== Uracil nucleotide/cysteinyl leukotriene receptor (Gpr17), Mus musculus ==

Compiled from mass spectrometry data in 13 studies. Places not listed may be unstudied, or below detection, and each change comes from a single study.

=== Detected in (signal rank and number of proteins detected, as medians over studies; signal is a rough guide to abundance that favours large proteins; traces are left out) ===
spinal cord stem cell cultures	no. 2400 of 4900 (1 study)
hippocampal neurons	no. 4200 of 8000 (1 study)
cerebral cortex	no. 4300 of 7800 (2 studies, 3300 to 5400)
hippocampus	no. 4700 of 6800 (3 studies, 2800 to 5100)
striatum	no. 5900 of 8800 (1 study)
thalamus	no. 6000 of 8800 (1 study)

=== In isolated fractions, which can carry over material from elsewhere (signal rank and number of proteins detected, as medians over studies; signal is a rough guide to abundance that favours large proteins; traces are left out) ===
brain, extracellular vesicles	no. 710 of 3700 (1 study)

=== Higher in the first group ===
lysolecithin lesion at 7 dpi vs no injection [corpus callosum of mice]: 2.1-fold (n=4)

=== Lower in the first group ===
4 weeks vs 1 week of age [brain of C57BL/6J mice]: 1.7-fold (n=9)

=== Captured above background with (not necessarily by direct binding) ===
PSD95 intrabody-TurboID vs control TurboID, AppNL-G-F mice, 1 month [biotinylated proteins captured from hippocampal CA1 pyramidal neurons of mice]: 2.3-fold (n=4)
PSD95 intrabody-TurboID vs control TurboID, AppNL-G-F mice, 6 months [biotinylated proteins captured from hippocampal CA1 pyramidal neurons of mice]: quantified only in APP 6m PSD95 (n=4)

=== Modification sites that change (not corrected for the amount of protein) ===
S332 phosphorylation (Q6NS65): pilocarpine-induced status epilepticus vs mock treatment, both 24 h after, diazepam given to both [hippocampus of adult male C57BL/6N mice]: 1.3-fold lower (n=4)